**Gallus gallus DNM3 (dynamin GTPase)**

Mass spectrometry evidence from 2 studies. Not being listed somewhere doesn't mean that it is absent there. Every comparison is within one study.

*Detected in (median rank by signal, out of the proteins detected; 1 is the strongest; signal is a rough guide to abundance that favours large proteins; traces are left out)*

liver  no. 2500 of 5300 (1 study)
DT40 cells  no. 2300 of 4100 (1 study)

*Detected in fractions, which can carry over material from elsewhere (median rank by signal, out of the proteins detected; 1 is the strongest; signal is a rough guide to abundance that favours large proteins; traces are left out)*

DT40 cells, chromatin  no. 1600 of 5700 (1 study)